**Phospholipid species in human MDA-MB-231 breast cancer cells treated with RSL3 with or without ferrostatin-1**

MDA-MB-231 triple-negative breast cancer cells were treated for 2 h with 1 µM RSL3, either alone or together with 3 µM ferrostatin-1, and their PC and PE species were measured by targeted UPLC-MS/MS. RSL3 inhibits glutathione peroxidase 4 (GPX4), the enzyme that reduces phospholipid hydroperoxides, and so triggers ferroptosis. Ferrostatin-1 is a radical-trapping antioxidant that halts the lipid peroxidation chain reaction and blocks ferroptosis.

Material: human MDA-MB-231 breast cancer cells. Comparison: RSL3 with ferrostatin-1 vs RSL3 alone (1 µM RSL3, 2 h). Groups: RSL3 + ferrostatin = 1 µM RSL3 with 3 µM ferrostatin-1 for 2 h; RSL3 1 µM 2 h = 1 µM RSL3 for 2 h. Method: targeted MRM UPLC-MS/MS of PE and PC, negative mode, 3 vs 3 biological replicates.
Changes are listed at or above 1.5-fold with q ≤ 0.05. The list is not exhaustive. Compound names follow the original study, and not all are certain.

Of 77 compounds compared, none was higher and 1 lower in “RSL3 + ferrostatin” than in “RSL3 1 µM 2 h”.

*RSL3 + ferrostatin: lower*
• PE 16:1_22:4: 1.6×, 3/3 agree

One species differs, an adrenic acid (22:4)-containing PE that is lower when ferrostatin-1 is added; adrenic acid-containing PE is a classic substrate of ferroptotic peroxidation.